# Nme5 (Nucleoside diphosphate kinase homolog 5) in Rattus norvegicus

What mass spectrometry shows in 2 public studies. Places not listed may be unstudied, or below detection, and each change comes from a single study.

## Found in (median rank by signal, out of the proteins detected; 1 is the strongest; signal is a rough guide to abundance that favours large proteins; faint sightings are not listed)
  testis	no. 1800 of 5600 (1 study)
  spermatids	no. 1800 of 4200 (1 study)
  spermatocytes	no. 2300 of 4300 (1 study)

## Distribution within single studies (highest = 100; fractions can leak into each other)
  testis 100, lung 12

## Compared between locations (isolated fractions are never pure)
  testis vs kidney — Rattus norvegicus — quantified only in testis (n=4)